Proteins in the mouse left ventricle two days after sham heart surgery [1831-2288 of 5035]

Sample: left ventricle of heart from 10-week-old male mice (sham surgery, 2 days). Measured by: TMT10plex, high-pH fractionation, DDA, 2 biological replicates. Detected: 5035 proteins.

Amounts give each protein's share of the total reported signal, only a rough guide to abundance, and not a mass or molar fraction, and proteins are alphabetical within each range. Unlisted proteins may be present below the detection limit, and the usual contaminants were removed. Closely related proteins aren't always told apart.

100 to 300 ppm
gene,accession,protein_name
Abcc4,E9Q236,ATP-binding cassette sub-family C member 4
Adprs,Q8CG72,ADP-ribosylhydrolase ARH3
Agrn,A2ASQ1,Agrin
Akr1e2,Q9DCT1,"1,5-anhydro-D-fructose reductase"
Anapc1,P53995,Anaphase-promoting complex subunit 1
Arhgef12,Q8R4H2,Rho guanine nucleotide exchange factor 12
Atg3,Q9CPX6,Ubiquitin-like-conjugating enzyme ATG3
Atp2b4,Q6Q477,Plasma membrane calcium-transporting ATPase 4
Camk1,Q91YS8,Calcium/calmodulin-dependent protein kinase type 1
Casp6,O08738,Caspase-6
Cdh5,P55284,Cadherin-5
Chkb,O55229,Choline/ethanolamine kinase
Ciapin1,Q8WTY4,Anamorsin
Cmtr1,Q9DBC3,Cap-specific mRNA (nucleoside-2'-O-)-methyltransferase 1
Cnpy3,Q9DAU1,Protein canopy homolog 3
Cog5,Q8C0L8,Conserved oligomeric Golgi complex subunit 5
Cope,O89079,Coatomer subunit epsilon
Cox15,Q8BJ03,Heme A synthase COX15
Cpsf6,Q6NVF9,Cleavage and polyadenylation specificity factor subunit 6
Cryl1,Q99KP3,Lambda-crystallin homolog
Cyb5b,Q9CQX2,Cytochrome b5 type B
Dag1,Q62165,Dystroglycan 1
Ddah2,Q99LD8,Putative hydrolase DDAH2
Ddx3x,Q62167,ATP-dependent RNA helicase DDX3X
Ddx3y,Q62095,ATP-dependent RNA helicase DDX3Y
Dhx29,Q6PGC1,ATP-dependent RNA helicase DHX29
Dmxl1,Q6PNC0,DmX-like protein 1
Drg1,P32233,Developmentally-regulated GTP-binding protein 1
Efr3a,Q8BG67,Protein EFR3 homolog A
Eif4a3,Q91VC3,Eukaryotic initiation factor 4A-III
Eif5b,Q05D44,Eukaryotic translation initiation factor 5B
Enpp4,Q8BTJ4,Bis(5'-adenosyl)-triphosphatase enpp4
ENSMUSP00000026890.4,ENSMUSP00000026890.4,"C-type lectin domain family 3, member b"
ENSMUSP00000029663.6,ENSMUSP00000029663.6,aminoacyl tRNA synthetase complex-interactin
ENSMUSP00000046129.8,ENSMUSP00000046129.8,A kinase (PRKA) anchor protein (yotiao) 9
ENSMUSP00000048430.5,ENSMUSP00000048430.5,"Ral GTPase activating protein, beta subunit"
ENSMUSP00000053474.6,ENSMUSP00000053474.6,far upstream element (FUSE) binding protein 3
ENSMUSP00000055199.6,ENSMUSP00000055199.6,protocadherin 1
ENSMUSP00000062519.4,ENSMUSP00000062519.4,LSM family member 14B
ENSMUSP00000067867.7,ENSMUSP00000067867.7,Trk-fused gene
ENSMUSP00000073581.6,ENSMUSP00000073581.6,ribosomal protein S12
ENSMUSP00000091429.5,ENSMUSP00000091429.5,ring finger protein 213
ENSMUSP00000095322.2,ENSMUSP00000095322.2,mitochondrial ribosomal protein L43
ENSMUSP00000100222.1,ENSMUSP00000100222.1,immunoglobulin heavy constant mu
ENSMUSP00000102878.1,ENSMUSP00000102878.1,"predicted gene, 27029"
ENSMUSP00000109197.2,ENSMUSP00000109197.2,obscurin-like 1
ENSMUSP00000122420.1,ENSMUSP00000122420.1,CDC23 cell division cycle 23
Erlin2,Q8BFZ9,Erlin-2
Fadd,Q61160,FAS-associated death domain protein
Fdx1,P46656,"Adrenodoxin, mitochondrial"
Fkbp9,Q9Z247,Peptidyl-prolyl cis-trans isomerase FKBP9
Fmo1,P50285,Flavin-containing monooxygenase 1
Fmo2,Q8K2I3,Dimethylaniline monooxygenase [N-oxide-forming] 2
Fry,E9Q8I9,Protein furry homolog
Gaa,P70699,Lysosomal alpha-glucosidase
Galm,Q8K157,Galactose mutarotase
Gnaq,P21279,Guanine nucleotide-binding protein G(q) subunit alpha
Gosr1,O88630,Golgi SNAP receptor complex member 1
Gsta3,P30115,Glutathione S-transferase A3
Gstm4,Q8R5I6,Glutathione S-transferase Mu 4
Gtpbp1,O08582,GTP-binding protein 1
H1-4,P43274,Histone H1.4
Hexb,P20060,Beta-hexosaminidase subunit beta
Hint3,Q9CPS6,Adenosine 5'-monophosphoramidase HINT3
Iba57,Q8CAK1,"Iron-sulfur cluster assembly factor IBA57, mitochondrial"
Iigp1,Q9QZ85,Interferon-inducible GTPase 1
Itga5,P11688,Integrin alpha-5
Itpa,Q9D892,Inosine triphosphate pyrophosphatase
Man2c1,Q91W89,Alpha-mannosidase 2C1
Mrpl13,Q9D1P0,Large ribosomal subunit protein uL13m
Mrpl2,Q9D773,Large ribosomal subunit protein uL2m
Mrpl57,Q9CQF8,Large ribosomal subunit protein mL63
Mrps23,Q8VE22,Small ribosomal subunit protein mS23
Mrrf,Q9D6S7,"Ribosome-recycling factor, mitochondrial"
Nagk,Q9QZ08,N-acetyl-D-glucosamine kinase
Nars2,Q8BGV0,Asparaginyl-tRNA synthetase
Nek7,Q9ES74,Serine/threonine-protein kinase Nek7
Nes,Q6P5H2,Nestin
Nfu1,Q9QZ23,"NFU1 iron-sulfur cluster scaffold homolog, mitochondrial"
Nop56,Q9D6Z1,Nucleolar protein 56
Nubpl,Q9CWD8,Iron-sulfur cluster transfer protein NUBPL
Pcm1,Q9R0L6,Pericentriolar material 1 protein
Pcmtd1,P59913,Protein-L-isoaspartate O-methyltransferase domain-containing protein 1
Pcyt2,Q922E4,Ethanolamine-phosphate cytidylyltransferase
Pdcd6,P12815,Programmed cell death protein 6
Pdlim1,O70400,PDZ and LIM domain protein 1
Pdxk,Q8K183,Pyridoxal kinase
Plod3,Q9R0E1,Multifunctional procollagen lysine hydroxylase and glycosyltransferase LH3
Pm20d2,A3KG59,Xaa-Arg dipeptidase
Podxl,Q9R0M4,Podocalyxin
Ppp1r13l,Q5I1X5,RelA-associated inhibitor
Prkab2,Q6PAM0,5'-AMP-activated protein kinase subunit beta-2
Psmb6,Q60692,Proteasome subunit beta type-6
Ptgfrn,Q9WV91,Prostaglandin F2 receptor negative regulator
Ptpn23,Q6PB44,Tyrosine-protein phosphatase non-receptor type 23
Ptrh2,Q8R2Y8,"Peptidyl-tRNA hydrolase 2, mitochondrial"
Pxn,Q8VI36,Paxillin
Ranbp3,Q9CT10,Ran-binding protein 3
Rap1b,Q99JI6,Ras-related protein Rap-1b
Rbbp9,O88851,Serine hydrolase RBBP9
Rmdn3,Q3UJU9,Regulator of microtubule dynamics protein 3
Rpl37,Q9D823,Large ribosomal subunit protein eL37
Rps23,P62267,Small ribosomal subunit protein uS12
Rtn2,O70622,Reticulon-2
Ruvbl1,P60122,RuvB-like 1
Serpina1b,P22599,Alpha-1-antitrypsin 1-2
Sfxn3,Q91V61,Sideroflexin-3
Shank3,Q4ACU6,SH3 and multiple ankyrin repeat domains protein 3
Skt,A2AQ25,Sickle tail protein
Smpd2,O70572,Sphingomyelin phosphodiesterase 2
Snca,O55042,Alpha-synuclein
Sptbn1,Q62261,"Spectrin beta chain, non-erythrocytic 1"
Srm,Q64674,Spermidine synthase
Srrt,Q99MR6,Serrate RNA effector molecule homolog
Stxbp1,O08599,Syntaxin-binding protein 1
Tcof1,O08784,Treacle protein
Tigar,Q8BZA9,"Fructose-2,6-bisphosphatase TIGAR"
Tkfc,Q8VC30,Triokinase/FMN cyclase
Tmem109,Q3UBX0,Voltage-gated monoatomic cation channel TMEM109
Tomm20,Q9DCC8,Mitochondrial import receptor subunit TOM20 homolog
Tomm22,Q9CPQ3,Mitochondrial import receptor subunit TOM22 homolog
Trappc10,Q3TLI0,Trafficking protein particle complex subunit 10
Ttc19,Q8CC21,"Tetratricopeptide repeat protein 19, mitochondrial"
Ubap2l,Q80X50,Ubiquitin-associated protein 2-like
Ube2r2,Q6ZWZ2,Ubiquitin-conjugating enzyme E2 R2
Uchl5,Q9WUP7,Ubiquitin carboxyl-terminal hydrolase isozyme L5
Ugdh,O70475,UDP-glucose 6-dehydrogenase
Vtn,P29788,Vitronectin
Washc5,Q8C2E7,WASH complex subunit 5
Yars2,Q8BYL4,"Tyrosine--tRNA ligase, mitochondrial"

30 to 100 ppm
gene,accession,protein_name
Aamdc,Q8R0P4,Mth938 domain-containing protein
Abcf1,Q6P542,ATP-binding cassette sub-family F member 1
Abhd12,Q99LR1,Lysophosphatidylserine lipase ABHD12
Abr,Q5SSL4,Active breakpoint cluster region-related protein
Acaca,Q5SWU9,Acetyl-CoA carboxylase 1
Acot11,Q8VHQ9,Acyl-coenzyme A thioesterase 11
Actc1,P68033,"Actin, alpha cardiac muscle 1"
Add3,Q9QYB5,Gamma-adducin
Ago2,Q8CJG0,Protein argonaute-2
Ahcyl2,Q68FL4,Putative adenosylhomocysteinase 3
Aldh3a2,P47740,Aldehyde dehydrogenase family 3 member A2
Alpk2,Q91ZB0,Alpha-protein kinase 2
Anp32b,Q9EST5,Acidic leucine-rich nuclear phosphoprotein 32 family member B
Ap3b1,Q9Z1T1,AP-3 complex subunit beta-1
Apobec2,Q9WV35,C->U-editing enzyme APOBEC-2
Aprt,P08030,Adenine phosphoribosyltransferase
Arhgap10,Q6Y5D8,Rho GTPase-activating protein 10
Arl3,Q9WUL7,ADP-ribosylation factor-like protein 3
Arpc5,Q9CPW4,Actin-related protein 2/3 complex subunit 5
Asb2,Q8K0L0,Ankyrin repeat and SOCS box protein 2
Asl,Q91YI0,Argininosuccinate lyase
Aspn,Q99MQ4,Asporin
Atl2,Q6PA06,Atlastin-2
Atp13a1,Q9EPE9,Endoplasmic reticulum transmembrane helix translocase
B2m,P01887,Beta-2-microglobulin
Babam1,Q3UI43,BRISC and BRCA1-A complex member 1
C7,D3YXF5,Complement component C7
Ca14,Q9WVT6,Carbonic anhydrase 14
Capn7,Q9R1S8,Calpain-7
Cask,O70589,Peripheral plasma membrane protein CASK
Ccar2,Q8VDP4,Cell cycle and apoptosis regulator protein 2
Ccdc127,Q3TC33,Coiled-coil domain-containing protein 127
Ccdc90b,Q8C3X2,"Coiled-coil domain-containing protein 90B, mitochondrial"
Cd47,Q61735,Leukocyte surface antigen CD47
Cdc16,Q8R349,Cell division cycle protein 16 homolog
Chmp2b,Q8BJF9,Charged multivesicular body protein 2b
Chmp7,Q8R1T1,Charged multivesicular body protein 7
Cisd2,Q9CQB5,CDGSH iron-sulfur domain-containing protein 2
Clptm1,Q8VBZ3,Putative lipid scramblase CLPTM1
Col15a1,O35206,Collagen alpha-1(XV) chain
Cops7a,Q9CZ04,COP9 signalosome complex subunit 7a
Cops8,Q8VBV7,COP9 signalosome complex subunit 8
Cox20,Q9D7J4,"Cytochrome c oxidase assembly protein COX20, mitochondrial"
Cpb2,Q9JHH6,Carboxypeptidase B2
Cpped1,Q8BFS6,Serine/threonine-protein phosphatase CPPED1
Cyb5a,P56395,Cytochrome b5
Czib,Q8BHG2,CXXC motif containing zinc binding protein
Dbi,P31786,Acyl-CoA-binding protein
Dcaf11,Q91VU6,DDB1- and CUL4-associated factor 11
Dcaf8,Q8N7N5,DDB1- and CUL4-associated factor 8
Dctn3,Q9Z0Y1,Dynactin subunit 3
Dctn4,Q8CBY8,Dynactin subunit 4
Dctn5,Q9QZB9,Dynactin subunit 5
Dcun1d2,Q8BZJ7,DCN1-like protein 2
Denr,Q9CQJ6,Density-regulated protein
Dffa,O54786,DNA fragmentation factor subunit alpha
Dhrs7,Q9CXR1,Dehydrogenase/reductase SDR family member 7
Dhx30,Q99PU8,ATP-dependent RNA helicase DHX30
Diaph2,O70566,Protein diaphanous homolog 2
Dmac1,Q9CQ00,Distal membrane-arm assembly complex protein 1
Dmpk,P54265,Myotonin-protein kinase
Dnajb1,Q9QYJ3,DnaJ homolog subfamily B member 1
Dnajb2,Q9QYI5,DnaJ homolog subfamily B member 2
Dnajc30,P59041,"DnaJ homolog subfamily C member 30, mitochondrial"
Dock1,Q8BUR4,Dedicator of cytokinesis protein 1
Dpm1,O70152,Dolichol-phosphate mannosyltransferase subunit 1
Dpp8,Q80YA7,Dipeptidyl peptidase 8
Ece1,Q4PZA2,Endothelin-converting enzyme 1
Ehbp1,Q69ZW3,EH domain-binding protein 1
Emc7,Q9EP72,Endoplasmic reticulum membrane protein complex subunit 7
Enoph1,Q8BGB7,Enolase-phosphatase E1
Enpep,P16406,Glutamyl aminopeptidase
ENSMUSP00000000828.6,ENSMUSP00000000828.6,thioredoxin reductase 3
ENSMUSP00000001079.8,ENSMUSP00000001079.8,"Sec24 related gene family, member B (S. cer"
ENSMUSP00000013845.6,ENSMUSP00000013845.6,translocase of inner mitochondrial membrane
ENSMUSP00000019939.5,ENSMUSP00000019939.5,sorting nexin 3
ENSMUSP00000020263.7,ENSMUSP00000020263.7,heterogeneous nuclear ribonucleoprotein H3
ENSMUSP00000023341.8,ENSMUSP00000023341.8,CD200 antigen
ENSMUSP00000025476.2,ENSMUSP00000025476.2,thioredoxin-like 1
ENSMUSP00000027592.3,ENSMUSP00000027592.3,UBX domain protein 4
ENSMUSP00000027780.4,ENSMUSP00000027780.4,acyl-Coenzyme A binding domain containing 3
ENSMUSP00000030286.7,ENSMUSP00000030286.7,dedicator of cytokinesis 7
ENSMUSP00000030456.7,ENSMUSP00000030456.7,nuclear autoantigenic sperm protein (histone-
ENSMUSP00000031104.6,ENSMUSP00000031104.6,PDS5 cohesin associated factor A
ENSMUSP00000032461.5,ENSMUSP00000032461.5,TAM41 mitochondrial translocator assembly a
ENSMUSP00000037324.3,ENSMUSP00000037324.3,"syntrophin, basic 2"
ENSMUSP00000039114.7,ENSMUSP00000039114.7,"aldo-keto reductase family 1, member B10 (ald"
ENSMUSP00000039134.9,ENSMUSP00000039134.9,enhancer of mRNA decapping 4
ENSMUSP00000039178.6,ENSMUSP00000039178.6,RIKEN cDNA 2310035C23 gene
ENSMUSP00000039205.7,ENSMUSP00000039205.7,poliovirus receptor
ENSMUSP00000042285.5,ENSMUSP00000042285.5,lipid droplet associated hydrolase
ENSMUSP00000043926.6,ENSMUSP00000043926.6,purine-nucleoside phosphorylase
ENSMUSP00000045016.7,ENSMUSP00000045016.7,component of oligomeric golgi complex 3
ENSMUSP00000045603.8,ENSMUSP00000045603.8,"protein tyrosine phosphatase, receptor type, M"
ENSMUSP00000048345.6,ENSMUSP00000048345.6,predicted gene 15800
ENSMUSP00000048696.7,ENSMUSP00000048696.7,tubulin-specific chaperone C
ENSMUSP00000063389.6,ENSMUSP00000063389.6,"capping protein (actin filament), gelsolin-like"
ENSMUSP00000066306.7,ENSMUSP00000066306.7,protocadherin 7
ENSMUSP00000066488.6,ENSMUSP00000066488.6,"angiotensinogen (serpin peptidase inhibitor, cla"
ENSMUSP00000074397.7,ENSMUSP00000074397.7,3-hydroxyacyl-CoA dehydratase 1
ENSMUSP00000078336.5,ENSMUSP00000078336.5,actin-binding LIM protein 1
ENSMUSP00000087562.3,ENSMUSP00000087562.3,armadillo repeat gene deleted in velo-cardio-fa
ENSMUSP00000093406.3,ENSMUSP00000093406.3,A kinase (PRKA) anchor protein 6
ENSMUSP00000095873.2,ENSMUSP00000095873.2,kelch-like 40
ENSMUSP00000097515.3,ENSMUSP00000097515.3,sestrin 1
ENSMUSP00000110804.3,ENSMUSP00000110804.3,UBX domain protein 7
ENSMUSP00000117044.3,ENSMUSP00000117044.3,myosin XVIIIA
ENSMUSP00000128967.1,ENSMUSP00000128967.1,"inner membrane protein, mitochondrial"
ENSMUSP00000142331.1,ENSMUSP00000142331.1,neural cell adhesion molecule 1
ENSMUSP00000142737.1,ENSMUSP00000142737.1,PDZ and LIM domain 5
ENSMUSP00000143302.1,ENSMUSP00000143302.1,RUN and FYVE domain containing 3
Eri3,Q8C460,ERI1 exoribonuclease 3
Exoc2,Q9D4H1,Exocyst complex component 2
Exoc4,O35382,Exocyst complex component 4
Fahd1,Q8R0F8,"Oxaloacetate tautomerase FAHD1, mitochondrial"
Fam120c,Q8C3F2,Constitutive coactivator of PPAR-gamma-like protein 2
Fam162a,Q9D6U8,Protein FAM162A
Fam234a,Q8C0Z1,Protein FAM234A
Fastkd2,Q922E6,"FAST kinase domain-containing protein 2, mitochondrial"
Fbln1,Q08879,Fibulin-1
Fbxo22,Q78JE5,F-box only protein 22
Fermt3,Q8K1B8,Fermitin family homolog 3
Fkbp10,Q61576,Peptidyl-prolyl cis-trans isomerase FKBP10
Fmnl3,Q6ZPF4,Formin-like protein 3
Foxred1,Q3TQB2,FAD-dependent oxidoreductase domain-containing protein 1
Fsd2,Q8BZ52,Fibronectin type III and SPRY domain-containing protein 2
G3bp2,P97379,Ras GTPase-activating protein-binding protein 2
Gba1,P17439,Lysosomal acid glucosylceramidase
Get3,O54984,ATPase GET3
Ggt5,Q9Z2A9,Glutathione hydrolase 5 proenzyme
Glo1,Q9CPU0,Lactoylglutathione lyase
Glrx2,Q923X4,"Glutaredoxin-2, mitochondrial"
Gmppb,Q8BTZ7,Mannose-1-phosphate guanylyltransferase catalytic subunit beta
Gna11,P21278,Guanine nucleotide-binding protein subunit alpha-11
Gnb1,P62874,Guanine nucleotide-binding protein G(I)/G(S)/G(T) subunit beta-1
Gns,Q8BFR4,N-acetylglucosamine-6-sulfatase
Golga5,Q9QYE6,Golgin subfamily A member 5
Gripap1,Q8VD04,GRIP1-associated protein 1
Grsf1,Q8C5Q4,G-rich sequence factor 1
Guk1,Q64520,Guanylate kinase
H2-Q10,P01898,"H-2 class I histocompatibility antigen, Q10 alpha chain"
Hgs,Q99LI8,Hepatocyte growth factor-regulated tyrosine kinase substrate
Hint1,P70349,Adenosine 5'-monophosphoramidase HINT1
Hmgb2,P30681,High mobility group protein B2
Hmgcs1,Q8JZK9,"Hydroxymethylglutaryl-CoA synthase, cytoplasmic"
Hnrnph1,O35737,Heterogeneous nuclear ribonucleoprotein H
Hnrnph2,P70333,Heterogeneous nuclear ribonucleoprotein H2
Hook1,Q8BIL5,Protein Hook homolog 1
Hspa14,Q99M31,Heat shock 70 kDa protein 14
Hspb2,Q99PR8,Heat shock protein beta-2
Htatsf1,Q8BGC0,17S U2 SnRNP complex component HTATSF1
Hycc1,Q6P9N1,Hyccin
Igtp,Q9DCE9,Immunity-related GTPase family M protein 3
Inmt,P40936,Indolethylamine N-methyltransferase
Ipo4,Q8VI75,Importin-4
Irf3,P70671,Interferon regulatory factor 3
Kank3,Q9Z1P7,KN motif and ankyrin repeat domain-containing protein 3
Kif2a,P28740,Kinesin-like protein KIF2A
Klc4,Q9DBS5,Kinesin light chain 4
Kpna3,O35344,Importin subunit alpha-4
L3hypdh,Q9CXA2,Trans-L-3-hydroxyproline dehydratase
Lactb2,Q99KR3,Endoribonuclease LACTB2
Lamtor1,Q9CQ22,Ragulator complex protein LAMTOR1
Lemd2,Q6DVA0,LEM domain-containing protein 2
Lhpp,Q9D7I5,Phospholysine phosphohistidine inorganic pyrophosphate phosphatase
Lin7c,O88952,Protein lin-7 homolog C
Lipt1,Q8VCM4,"Lipoyl amidotransferase LIPT1, mitochondrial"
Lpcat3,Q91V01,Lysophospholipid acyltransferase 5
Lpp,Q8BFW7,Lipoma-preferred partner homolog
Lrrc10,Q8K3W2,Leucine-rich repeat-containing protein 10
Lyrm4,Q8K215,LYR motif-containing protein 4
Magi3,Q9EQJ9,"Membrane-associated guanylate kinase, WW and PDZ domain-containing protein 3"
Maoa,Q64133,Amine oxidase [flavin-containing] A
Map3k5,O35099,Mitogen-activated protein kinase kinase kinase 5
Mapk12,O08911,Mitogen-activated protein kinase 12
Mars2,Q499X9,"Methionine--tRNA ligase, mitochondrial"
Mat2b,Q99LB6,Methionine adenosyltransferase 2 subunit beta
Mcee,Q9D1I5,"Methylmalonyl-CoA epimerase, mitochondrial"
Mcts1,Q9DB27,Malignant T-cell-amplified sequence 1
Mgst3,Q9CPU4,"Glutathione S-transferase 3, mitochondrial"
Miga2,Q8BK03,Mitoguardin 2
Mpst,Q99J99,3-mercaptopyruvate sulfurtransferase
Mrpl16,Q99N93,Large ribosomal subunit protein uL16m
Mrpl18,Q9CQL5,Large ribosomal subunit protein uL18m
Mrpl20,Q9CQL4,Large ribosomal subunit protein bL20m
Mrpl27,Q99N92,Large ribosomal subunit protein bL27m
Mrps21,P58059,Small ribosomal subunit protein bS21m
Mrps6,P58064,Small ribosomal subunit protein bS6m
Mrps7,Q80X85,Small ribosomal subunit protein uS7m
Mt-Cyb,P00158,Cytochrome b
mt-Nd2,P03893,NADH-ubiquinone oxidoreductase chain 2
Mtfr1l,Q9CWE0,Mitochondrial fission regulator 1-like
Mtg1,Q8R2R6,Mitochondrial ribosome-associated GTPase 1
Mtr,A6H5Y3,Methionine synthase
Mtrex,Q9CZU3,Exosome RNA helicase MTR4
Mul1,Q8VCM5,Mitochondrial ubiquitin ligase activator of NFKB 1
Myo1c,Q9WTI7,Unconventional myosin-Ic
Myof,Q69ZN7,Myoferlin
Myoz2,Q9JJW5,Myozenin-2
Naa50,Q6PGB6,N-alpha-acetyltransferase 50
Napa,Q9DB05,Alpha-soluble NSF attachment protein
Napg,Q9CWZ7,Gamma-soluble NSF attachment protein
Naxe,Q8K4Z3,NAD(P)H-hydrate epimerase
Ncstn,P57716,Nicastrin
Ndufaf3,Q9JKL4,NADH dehydrogenase [ubiquinone] 1 alpha subcomplex assembly factor 3
Nemf,Q8CCP0,Ribosome quality control complex subunit NEMF
Nfib,P97863,Nuclear factor 1 B-type
Nfkb1,P25799,Nuclear factor NF-kappa-B p105 subunit
Nif3l1,Q9EQ80,NIF3-like protein 1
Nisch,Q80TM9,Nischarin
Nrp1,P97333,Neuropilin-1
Nt5c3b,Q3UFY7,7-methylguanosine phosphate-specific 5'-nucleotidase
Nudt12,Q9DCN1,NAD-capped RNA hydrolase NUDT12
Nudt19,P11930,Acyl-coenzyme A diphosphatase NUDT19
Nudt2,P56380,Bis(5'-nucleosyl)-tetraphosphatase [asymmetrical]
Nudt9,Q8BVU5,"ADP-ribose pyrophosphatase, mitochondrial"
Nup155,Q99P88,Nuclear pore complex protein Nup155
Ogfr,Q99PG2,Opioid growth factor receptor
Opa3,Q505D7,Optic atrophy 3 protein homolog
Otud4,B2RRE7,OTU domain-containing protein 4
Oxa1l,Q8BGA9,Mitochondrial inner membrane protein OXA1L
Pacs1,Q8K212,Phosphofurin acidic cluster sorting protein 1
Parp3,Q3ULW8,Protein mono-ADP-ribosyltransferase PARP3
Pdcl3,Q8BVF2,Phosducin-like protein 3
Pdp2,Q504M2,"[Pyruvate dehydrogenase [acetyl-transferring]]-phosphatase 2, mitochondrial"
Pgam5,Q8BX10,"Serine/threonine-protein phosphatase PGAM5, mitochondrial"
Phkg1,P07934,"Phosphorylase b kinase gamma catalytic chain, skeletal muscle/heart isoform"
Phospho1,Q8R2H9,Phosphoethanolamine/phosphocholine phosphatase
Pip4k2b,Q80XI4,Phosphatidylinositol 5-phosphate 4-kinase type-2 beta
Plcd1,Q8R3B1,"1-phosphatidylinositol 4,5-bisphosphate phosphodiesterase delta-1"
Plcg2,Q8CIH5,"1-phosphatidylinositol 4,5-bisphosphate phosphodiesterase gamma-2"
Plek,Q9JHK5,Pleckstrin
Polr2b,Q8CFI7,DNA-directed RNA polymerase II subunit RPB2
Ppm1k,Q8BXN7,Protein phosphatase Mn(2+)-dependent 1K
Ppp1ca,P62137,Serine/threonine-protein phosphatase PP1-alpha catalytic subunit
Ppp1r12c,Q3UMT1,Protein phosphatase 1 regulatory subunit 12C
Ppp4r3a,Q6P2K6,Serine/threonine-protein phosphatase 4 regulatory subunit 3A
Pptc7,Q6NVE9,Protein phosphatase PTC7 homolog
Preb,Q9WUQ2,Guanine nucleotide-exchange factor SEC12
Prkacb,P68181,cAMP-dependent protein kinase catalytic subunit beta
Prkra,Q9WTX2,Interferon-inducible double-stranded RNA-dependent protein kinase activator A
Pros1,Q08761,Vitamin K-dependent protein S
Psmd7,P26516,26S proteasome non-ATPase regulatory subunit 7
Psme3,P61290,Proteasome activator complex subunit 3
Pspc1,Q8R326,Paraspeckle component 1
Ptpn6,P29351,Tyrosine-protein phosphatase non-receptor type 6
Pycard,Q9EPB4,Apoptosis-associated speck-like protein containing a CARD
Rab24,P35290,Ras-related protein Rab-24
Rab28,Q99KL7,Ras-related protein Rab-28
Rab35,Q6PHN9,Ras-related protein Rab-35
Rab3ip,Q68EF0,Rab-3A-interacting protein
Rab5a,Q9CQD1,Ras-related protein Rab-5A
Rab5c,P35278,Ras-related protein Rab-5C
Rala,P63321,Ras-related protein Ral-A
Rbm38,Q62176,RNA-binding protein 38
Rbm39,Q8VH51,RNA-binding protein 39
Rela,Q04207,Transcription factor p65
Rgs6,Q9Z2H2,Regulator of G-protein signaling 6
Rhot1,Q8BG51,Mitochondrial Rho GTPase 1
Rhot2,Q8JZN7,Mitochondrial Rho GTPase 2
Rilpl1,Q9JJC6,RILP-like protein 1
Rmnd1,Q8CI78,Required for meiotic nuclear division protein 1 homolog
Rpl31,P62900,Large ribosomal subunit protein eL31
Rpl35,Q6ZWV7,Large ribosomal subunit protein uL29
Rps26,P62855,Small ribosomal subunit protein eS26
Rps6ka3,P18654,Ribosomal protein S6 kinase alpha-3
Rps6ka5,Q8C050,Ribosomal protein S6 kinase alpha-5
Rtn1,Q8K0T0,Reticulon-1
Rwdd1,Q9CQK7,RWD domain-containing protein 1
S100a6,P14069,Protein S100-A6
Scamp3,O35609,Secretory carrier-associated membrane protein 3
Scarb2,O35114,Lysosome membrane protein 2
Sco2,Q8VCL2,"Protein SCO2 homolog, mitochondrial"
Sdhc,Q9CZB0,"Succinate dehydrogenase cytochrome b560 subunit, mitochondrial"
Sec63,Q8VHE0,Translocation protein SEC63 homolog
Selenoo,Q9DBC0,"Protein adenylyltransferase SelO, mitochondrial"
Serpind1,P49182,Heparin cofactor 2
Setd7,Q8VHL1,Histone-lysine N-methyltransferase SETD7
Sh3bgrl,Q9JJU8,Adapter Sh3bgrl
Slc20a2,Q80UP8,Sodium-dependent phosphate transporter 2
Slc25a16,Q8C0K5,Solute carrier family 25 member 16
Slc25a22,Q9D6M3,Mitochondrial glutamate carrier 1
Slc27a4,Q91VE0,Long-chain fatty acid transport protein 4
Smap1,Q91VZ6,Stromal membrane-associated protein 1
Smpd1,Q04519,Sphingomyelin phosphodiesterase
Snap47,Q8R570,Synaptosomal-associated protein 47
Sncg,Q9Z0F7,Gamma-synuclein
Snf8,Q9CZ28,Vacuolar-sorting protein SNF8
Stard7,Q8R1R3,"StAR-related lipid transfer protein 7, mitochondrial"
Stat5b,P42232,Signal transducer and activator of transcription 5B
Steap4,Q923B6,Metalloreductase STEAP4
Stim1,P70302,Stromal interaction molecule 1
Strn4,P58404,Striatin-4
Stx4,P70452,Syntaxin-4
Syk,P48025,Tyrosine-protein kinase SYK
Syne1,Q6ZWR6,Nesprin-1
Tapt1,Q4VBD2,Transmembrane anterior posterior transformation protein 1
Tax1bp1,Q3UKC1,Tax1-binding protein 1 homolog
Tbce,Q8CIV8,Tubulin-specific chaperone E
Tbl2,Q9R099,Transducin beta-like protein 2
Timm13,P62075,Mitochondrial import inner membrane translocase subunit Tim13
Tmem214,Q8BM55,Transmembrane protein 214
Tmem35a,Q9D328,Novel acetylcholine receptor chaperone
Tnpo3,Q6P2B1,Transportin-3
Tomm40l,Q9CZR3,Mitochondrial import receptor subunit TOM40B
Tor1aip1,Q921T2,Torsin-1A-interacting protein 1
Tpm2,P58774,Tropomyosin beta chain
Tpm3,P21107,Tropomyosin alpha-3 chain
Tsn,Q62348,Translin
Uba2,Q9Z1F9,SUMO-activating enzyme subunit 2
Ube2v1,Q9CZY3,Ubiquitin-conjugating enzyme E2 variant 1
Ube2v2,Q9D2M8,Ubiquitin-conjugating enzyme E2 variant 2
Umps,P13439,Uridine 5'-monophosphate synthase
Uqcc1,Q9CWU6,Ubiquinol-cytochrome c reductase complex assembly factor 1
Uros,P51163,Uroporphyrinogen-III synthase
Usp10,P52479,Ubiquitin carboxyl-terminal hydrolase 10
Vac14,Q80WQ2,Protein VAC14 homolog
Vat1,Q62465,Synaptic vesicle membrane protein VAT-1 homolog
Vps33b,P59016,Vacuolar protein sorting-associated protein 33B
Vps39,Q8R5L3,Vam6/Vps39-like protein
Vps52,Q8C754,Vacuolar protein sorting-associated protein 52 homolog
Vta1,Q9CR26,Vacuolar protein sorting-associated protein VTA1 homolog
Wasf2,Q8BH43,Actin-binding protein WASF2
Washc2,Q6PGL7,WASH complex subunit 2
Wbp2,P97765,WW domain-binding protein 2
Xpnpep3,B7ZMP1,Xaa-Pro aminopeptidase 3
Xpo7,Q9EPK7,Exportin-7
Zfr,O88532,Zinc finger RNA-binding protein